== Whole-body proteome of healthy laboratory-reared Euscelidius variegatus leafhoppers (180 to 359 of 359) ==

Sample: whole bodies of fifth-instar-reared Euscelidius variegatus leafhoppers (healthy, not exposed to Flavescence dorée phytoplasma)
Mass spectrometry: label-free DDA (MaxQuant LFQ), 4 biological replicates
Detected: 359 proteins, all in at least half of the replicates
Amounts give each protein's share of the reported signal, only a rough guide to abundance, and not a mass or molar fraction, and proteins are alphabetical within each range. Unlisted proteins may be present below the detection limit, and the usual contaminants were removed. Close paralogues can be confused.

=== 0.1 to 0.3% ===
Eva_GFTU01000714.1.g951 (synaptic vesicle membrane protein VAT-1 homolog-like)
Eva_GFTU01000889.1.g1156 (EH domain-containing protein 3 isoform X4)
Eva_GFTU01001711.1.g2271 (T-complex protein 1 subunit gamma-like)
Eva_GFTU01003246.1.g3693 (proteasome subunit alpha type-1-like)
Eva_GFTU01003474.1.g3900 (26S proteasome non-ATPase regulatory subunit 14)
Eva_GFTU01003588.1.g4086 (cAMP-dependent protein kinase type II regulatory subunit)
Eva_GFTU01004375.1.g4855 (short/branched chain specific acyl-CoA dehydrogenase, mitochondrial)
Eva_GFTU01004400.1.g4877 (Y-box factor homolog isoform X2)
Eva_GFTU01005252.1.g5670 (eukaryotic translation initiation factor 3 subunit L-like)
Eva_GFTU01005684.1.g6091 (26S proteasome non-ATPase regulatory subunit 7)
Eva_GFTU01005773.1.g6173 (pyruvate carboxylase, mitochondrial isoform X2)
Eva_GFTU01006016.1.g6405 (acyl-protein thioesterase 1-like)
Eva_GFTU01006628.1.g6985 (ras-related protein Rab-1A)
Eva_GFTU01006644.1.g6998 (26S proteasome non-ATPase regulatory subunit 2)
Eva_GFTU01006686.1.g7033 (kynurenine aminotransferase)
Eva_GFTU01008339.1.g8619 (alcohol dehydrogenase class-3)
Eva_GFTU01010080.1.g10374 (60S ribosomal protein L15-like)
Eva_GFTU01012806.1.g13023 (60S ribosomal protein L9)
Eva_GFTU01013430.1.g13423 (ADP-ribosylation factor 1)
Eva_GFTU01013728.1.g13595 (proteasome subunit alpha type-4-like)
Eva_GFTU01013924.1.g13744 (cytoplasmic aconitate hydratase-like)
Eva_GFTU01014756.1.g14380 (failed axon connections-like isoform X2)
Eva_GFTU01016901.1.g15987 (methanethiol oxidase-like)
Eva_GFTU01016938.1.g16014 (cAMP-dependent protein kinase type I regulatory subunit isoform X2)
Eva_GFTU01017199.1.g16220 (60S ribosomal protein L31 isoform X1)
Eva_GFTU01017889.1.g16579 (GTP-binding protein SAR1b-like)
Eva_occam_tig00020256_pilon.g26508 (putative defense protein 1)
Eva_occam_tig00037805_pilon.g40559 (NADH dehydrogenase [ubiquinone] 1 beta subcomplex subunit 3-like)
Eva_occam_tig00219867_pilon.g85559 (proteasome subunit beta type-1)
Eva_tig00038163_pilon.g159896 (prohibitin-2-like isoform X3)
Eva_tig00140982_pilon.g275571 (rho GDP-dissociation inhibitor 1)
Eva_TRINITY_DN22402_c0_g1_i2.g2835 (uncharacterized protein LOC128998765 isoform X2)
Eva_TRINITY_DN442_c0_g1_i1.g1486 (40S ribosomal protein S27)
XP_054262192.1 (26S proteasome regulatory subunit 6B)
XP_054263314.1 (endocuticle structural glycoprotein ABD-5-like)
XP_054265509.1 (heterogeneous nuclear ribonucleoprotein Q-like isoform X1)
XP_054266647.1 (40S ribosomal protein S26)
XP_054270230.1 (tubulin beta chain-like)
XP_054271343.1 (60S ribosomal protein L30)
XP_054271868.1 (40S ribosomal protein S8)
XP_054278513.1 (40S ribosomal protein S11-like isoform X2)
XP_054286714.1 (thioredoxin, mitochondrial-like)

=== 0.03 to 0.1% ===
Eva_GFTU01000071.1.g86 (eukaryotic translation initiation factor 2 subunit 3-like isoform X3)
Eva_GFTU01000111.1.g132 (sarcosine dehydrogenase, mitochondrial)
Eva_GFTU01000672.1.g899 (neither inactivation nor afterpotential protein C isoform X3)
Eva_GFTU01000851.1.g1116 (glucose-6-phosphate 1-dehydrogenase isoform X5)
Eva_GFTU01001231.1.g1569 (S-phase kinase-associated protein 1)
Eva_GFTU01001844.1.g2401 (basigin isoform X2)
Eva_GFTU01001866.1.g2425 (importin subunit alpha-3-like)
Eva_GFTU01002612.1.g3095 (alanine--tRNA ligase, cytoplasmic)
Eva_GFTU01003014.1.g3474 (28 kDa heat- and acid-stable phosphoprotein-like)
Eva_GFTU01003415.1.g3847 (arginine--tRNA ligase, cytoplasmic-like)
Eva_GFTU01003585.1.g4082 (glutamate--cysteine ligase)
Eva_GFTU01003630.1.g4119 (eukaryotic translation initiation factor 3 subunit I)
Eva_GFTU01003694.1.g4183 (probable maleylacetoacetate isomerase 2)
Eva_GFTU01003762.1.g4250 (obg-like ATPase 1)
Eva_GFTU01004253.1.g4722 (mitochondrial enolase superfamily member 1-like isoform X2)
Eva_GFTU01004258.1.g4727 (tropomyosin-1, isoforms 33/34-like isoform X2)
Eva_GFTU01004643.1.g5098 (insulin-like growth factor 2 mRNA-binding protein 1 isoform X8)
Eva_GFTU01005338.1.g5746 (spectrin alpha chain-like isoform X1)
Eva_GFTU01005419.1.g5832 (actin-interacting protein 1-like isoform X1)
Eva_GFTU01005721.1.g6122 (lysosomal alpha-glucosidase-like)
Eva_GFTU01006101.1.g6478 (dihydropyrimidinase-like isoform X1)
Eva_GFTU01006117.1.g6492 (neuromodulin-like)
Eva_GFTU01006170.1.g6547 (putative tricarboxylate transport protein, mitochondrial)
Eva_GFTU01006204.1.g6582 (uncharacterized protein LOC128983935)
Eva_GFTU01006518.1.g6883 (C-1-tetrahydrofolate synthase, cytoplasmic isoform X2)
Eva_GFTU01006775.1.g7109 (proliferation-associated protein 2G4-like)
Eva_GFTU01007493.1.g7793 (mitochondrial pyruvate carrier 1)
Eva_GFTU01009035.1.g9351 (dihydropteridine reductase isoform X2)
Eva_GFTU01009214.1.g9536 (nucleosome assembly protein 1-like 1)
Eva_GFTU01009348.1.g9668 (probable pyruvate dehydrogenase E1 component subunit alpha, mitochondrial isoform X2)
Eva_GFTU01010041.1.g10338 (T-complex protein 1 subunit theta)
Eva_GFTU01010101.1.g10393 (60S ribosomal protein L8)
Eva_GFTU01010106.1.g10398 (60S ribosomal protein L24)
Eva_GFTU01010107.1.g10399 (ubiquitin-conjugating enzyme E2 N)
Eva_GFTU01010571.1.g10843 (26S proteasome non-ATPase regulatory subunit 1-like)
Eva_GFTU01011709.1.g11933 (40S ribosomal protein S21)
Eva_GFTU01011903.1.g12131 (spermine synthase-like isoform X3)
Eva_GFTU01012158.1.g12398 (uncharacterized protein LOC128995255)
Eva_GFTU01012287.1.g12524 (uncharacterized protein ZK1073.1 isoform X4)
Eva_GFTU01012786.1.g13011 (ATP synthase-coupling factor 6, mitochondrial)
Eva_GFTU01012909.1.g13095 (endocuticle structural glycoprotein SgAbd-3-like)
Eva_GFTU01013552.1.g13491 (heat shock 70 kDa protein 4)
Eva_GFTU01013685.1.g13571 (N-acetylneuraminate lyase-like)
Eva_GFTU01014024.1.g13819 (importin-5 isoform X2)
Eva_GFTU01014201.1.g13943 (probable nuclear transport factor 2 isoform X2)
Eva_GFTU01014309.1.g14027 (eukaryotic translation initiation factor 4H-like)
Eva_GFTU01014837.1.g14440 (putative aminopeptidase W07G4.4)
Eva_GFTU01015051.1.g14601 (pyrroline-5-carboxylate reductase 3)
Eva_GFTU01015134.1.g14660 (ATP-dependent RNA helicase WM6)
Eva_GFTU01015203.1.g14713 (V-type proton ATPase subunit F isoform X1)
Eva_GFTU01015483.1.g14935 (carbonic anhydrase-like)
Eva_GFTU01015883.1.g15228 (ubiquitin carboxyl-terminal hydrolase 7-like isoform X2)
Eva_GFTU01016061.1.g15355 (NADH dehydrogenase [ubiquinone] 1 alpha subcomplex subunit 13-like)
Eva_GFTU01016392.1.g15608 (NADH dehydrogenase [ubiquinone] 1 alpha subcomplex subunit 10, mitochondrial)
Eva_GFTU01016570.1.g15741 (galactose mutarotase-like isoform X3)
Eva_GFTU01016670.1.g15814 (ATP-dependent 6-phosphofructokinase isoform X4)
Eva_GFTU01016695.1.g15832 (macro domain-containing protein RSc0334-like isoform X2)
Eva_GFTU01016942.1.g16018 (heterogeneous nuclear ribonucleoprotein A1, A2/B1 homolog)
Eva_GFTU01017165.1.g16199 (myotrophin-like)
Eva_GFTU01017188.1.g16212 (26S proteasome regulatory subunit 10B)
Eva_GFTU01017444.1.g16332 (bifunctional purine biosynthesis protein ATIC)
Eva_GFTU01017592.1.g16413 (eukaryotic translation initiation factor 3 subunit A)
Eva_GFTU01017677.1.g16464 (C-factor-like isoform X2)
Eva_occam_tig00010624_pilon.g15595 (aminopeptidase N-like)
Eva_occam_tig00013293_pilon.g18575 (protein SET-like)
Eva_occam_tig00027400_pilon.g33624 (chloride intracellular channel exc-4-like isoform X2)
Eva_occam_tig00050554_pilon.g45054 (myophilin)
Eva_occam_tig00209405_pilon.g59631 (sodium/potassium-transporting ATPase subunit beta-2-like)
Eva_occam_tig00211293_pilon.g66585 (rab GDP dissociation inhibitor alpha)
Eva_occam_tig00213037_pilon.g71255 (coatomer subunit gamma-like)
Eva_occam_tig00214747_pilon.g75705 (succinyl-CoA:3-ketoacid coenzyme A transferase 1, mitochondrial)
Eva_occam_tig00217742_pilon.g81910 (protein hu-li tai shao isoform X8)
Eva_occam_tig00219459_pilon.g84953 (flightin-like)
Eva_occam_tig00221374_pilon.g87628 (tumor protein D54-like isoform X2)
Eva_tig00010980_pilon.g62954 (NADH dehydrogenase [ubiquinone] 1 beta subcomplex subunit 9-like)
Eva_tig00015681_pilon.g86178 (hexokinase type 2 isoform X6)
Eva_tig00018123_pilon.g97241 (spectrin beta chain isoform X5)
Eva_tig00018777_pilon.g100260 (talin-1 isoform X3)
Eva_tig00020537_pilon.g107914 (eukaryotic peptide chain release factor subunit 1 isoform X1)
Eva_tig00023372_pilon.g119258 (RNA-binding protein lark-like isoform X2)
Eva_tig00027741_pilon.g134875 (AP-1 complex subunit beta-1-like)
Eva_tig00131544_pilon.g218877 (platelet-activating factor acetylhydrolase IB subunit beta homolog)
Eva_tig00132969_pilon.g231321 (programmed cell death protein 4)
Eva_tig00133758_pilon.g237073 (ras-related protein Rab-11A-like)
Eva_tig00135307_pilon.g247089 (ribose-phosphate pyrophosphokinase 1 isoform X4)
Eva_tig00136872_pilon.g255959 (eukaryotic translation initiation factor 3 subunit B-like)
Eva_tig00139389_pilon.g268834 (protein 4.1 homolog isoform X3)
Eva_TRINITY_DN6615_c0_g1_i1.g1275 (glutaredoxin-3-like isoform X1)
XP_054257988.1 (proteasome subunit alpha type-2)
XP_054261367.1 (muscle LIM protein 1 isoform X3)
XP_054261483.1 (ATP-dependent RNA helicase me31b isoform X2)
XP_054262175.1 (calcineurin subunit B type 2)
XP_054263020.1 (40S ribosomal protein S24 isoform X2)
XP_054263921.1 (protein transport protein Sec61 subunit alpha)
XP_054264366.1 (proteasome subunit alpha type-3)
XP_054264455.1 (uncharacterized protein LOC128987570 isoform X1)
XP_054265171.1 (translocon-associated protein subunit delta)
XP_054266372.1 (uncharacterized protein LOC128988774 isoform X4)
XP_054267523.1 (V-type proton ATPase subunit H isoform X2)
XP_054267829.1 (serine/threonine-protein phosphatase 2B catalytic subunit 2-like isoform X5)
XP_054270302.1 (phosphatidylinositol-binding clathrin assembly protein LAP isoform X1)
XP_054272432.1 (proteasome subunit alpha type-6-like)
XP_054273428.1 (60S ribosomal protein L35a)
XP_054273891.1 (constitutive coactivator of PPAR-gamma-like protein 1 homolog isoform X2)
XP_054275104.1 (40S ribosomal protein S23)
XP_054276948.1 (KH domain-containing, RNA-binding, signal transduction-associated protein 2-like)
XP_054277533.1 (26S proteasome regulatory subunit 6A-B)
XP_054278178.1 (proteasome subunit beta type-2-like)
XP_054279594.1 (G protein alpha q subunit isoform X4)
XP_054279879.1 (ras-related protein Rap1)
XP_054280419.1 (ras-like GTP-binding protein Rho1)
XP_054280684.1 (myosin-2 essential light chain isoform X2)
XP_054280954.1 (twitchin isoform X1)
XP_054282442.1 (cytochrome b-c1 complex subunit Rieske, mitochondrial)
XP_054285011.1 (ryanodine receptor isoform X1)
XP_054288172.1 (26S proteasome regulatory subunit 8)
XP_054288538.1 (40S ribosomal protein S6-like)
XP_054290361.1 (apolipophorins-like)
XP_054290597.1 (cAMP-dependent protein kinase catalytic subunit 1)

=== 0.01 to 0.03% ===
Eva_GFTU01001010.1.g1293 (uncharacterized protein LOC129001748 isoform X1)
Eva_GFTU01004480.1.g4935 (endocuticle structural glycoprotein SgAbd-4-like)
Eva_GFTU01006749.1.g7090 (60S ribosomal protein L26)
Eva_GFTU01011632.1.g11869 (epimerase family protein SDR39U1-like)
Eva_GFTU01013455.1.g13436 (proteasome subunit alpha type-5-like)
Eva_GFTU01016465.1.g15665 (aspartate--tRNA ligase, cytoplasmic-like)
Eva_occam_tig00017107_pilon.g23250 (inactive selenide, water dikinase-like protein)
Eva_occam_tig00018398_pilon.g24551 (cuticle protein 7-like)
Eva_occam_tig00025901_pilon.g32064 (alpha-crystallin A chain-like)
Eva_occam_tig00208565_pilon.g53392 (uncharacterized protein LOC128998319)
Eva_occam_tig00213804_pilon.g73402 (AP-2 complex subunit alpha-like)
Eva_tig00014025_pilon.g77548 (dnaJ homolog subfamily A member 1-like)
Eva_tig00139797_pilon.g270698 (fatty acyl-CoA reductase wat-like)
Eva_TRINITY_DN124180_c0_g1_i1.g3500 (protein transport protein Sec61 subunit beta)
XP_054262614.1 (arrestin homolog)
XP_054266541.1 (hexamerin-like)
XP_054267070.1 (G protein-coupled receptor kinase 1 isoform X2)
XP_054274222.1 (60S ribosomal protein L32)
XP_054288504.1 (troponin C, isoallergen Bla g 6.0301)